## PA4787 (Probable transcriptional regulator), Pseudomonas aeruginosa

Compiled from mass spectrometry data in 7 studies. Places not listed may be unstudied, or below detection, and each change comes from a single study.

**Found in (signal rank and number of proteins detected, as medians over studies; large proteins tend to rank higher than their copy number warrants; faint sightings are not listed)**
• cultured cells; #1600 of 3300 (6 studies, 930 to 2000)
• cultured cells (Pseudomonas aeruginosa with Pseudomonas phage WCHPA-P1); #1800 of 3400 (1 study)

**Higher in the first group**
• Pseudomonas aeruginosa cultured in LB medium to early stationary phase | oxaborole-resistant mutant 5 vs wild type | 1.6x (n=4)
• Pseudomonas aeruginosa cultured in LB medium to early stationary phase | oxaborole-resistant mutant 7 vs wild type | 1.6x (n=4)